Title: Zea mays LOC100216869 (40S ribosomal protein S15) [B6SII7]

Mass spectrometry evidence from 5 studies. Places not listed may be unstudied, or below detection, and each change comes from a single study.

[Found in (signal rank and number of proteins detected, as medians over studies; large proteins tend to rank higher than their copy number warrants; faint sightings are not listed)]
• root; no. 920 of 3700 (2 studies, 920 to 930)
• leaf; no. 740 of 1700 (1 study)

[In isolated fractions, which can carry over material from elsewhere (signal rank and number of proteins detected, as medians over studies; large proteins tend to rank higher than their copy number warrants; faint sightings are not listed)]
• root, soluble fraction; no. 56 of 1100 (1 study)

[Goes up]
• leaves of popcorn maize seedlings of the osmotic-tolerant inbred line 1824-2; PEG osmotic stress vs control in tolerant line: 2.4x (n=3)
• leaves of popcorn maize seedlings of the osmotic-sensitive inbred line 1877-3; PEG osmotic stress vs control in sensitive line: 7.6x (n=3)

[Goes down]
• leaves of drought-sensitive popcorn inbred line L61 (Zea mays var. everta); water stress vs well-watered: 3.4x (n=3)